rpl2501 Large ribosomal subunit protein uL23A, Schizosaccharomyces pombe

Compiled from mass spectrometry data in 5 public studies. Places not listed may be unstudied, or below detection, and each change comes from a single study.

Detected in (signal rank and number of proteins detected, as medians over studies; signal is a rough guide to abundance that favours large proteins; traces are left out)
- cultured cells | rank 190 of 2400 (4 studies, 130 to 620)

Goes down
- phosphate-free medium for 4 h vs before starvation — Schizosaccharomyces pombe whole-cell lysates — 1.3×
- phosphate-free medium for 8 h vs before starvation — Schizosaccharomyces pombe whole-cell lysates — 2.3×
- phosphate-free medium for 12 h vs before starvation — Schizosaccharomyces pombe whole-cell lysates — 2.8×
- phosphate-free medium for 24 h vs before starvation — Schizosaccharomyces pombe whole-cell lysates — 3.6×